Os01g0714900 protein (Os01g0714900) in Oryza sativa

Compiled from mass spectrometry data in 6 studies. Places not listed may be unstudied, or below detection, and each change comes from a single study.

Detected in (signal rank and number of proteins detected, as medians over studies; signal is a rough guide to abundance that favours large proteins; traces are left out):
seed  no. 900 of 6000 (1 study)
shoot (Oryza sativa with Rhizoctonia solani)  no. 1600 of 4300 (1 study)
shoot  no. 1700 of 4300 (1 study)
seedling  no. 2000 of 4200 (1 study)
leaf  no. 3000 of 7700 (4 studies, 420 to 5900)

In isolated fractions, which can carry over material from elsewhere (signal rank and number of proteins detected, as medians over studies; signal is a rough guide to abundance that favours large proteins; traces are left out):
shoot, extracellular vesicles (Oryza sativa with Rhizoctonia solani)  no. 920 of 3300 (1 study)
shoot, extracellular vesicles  no. 1200 of 3900 (1 study)

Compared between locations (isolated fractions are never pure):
seed vs leaf [Oryza sativa]: 1.7× lower (n=3)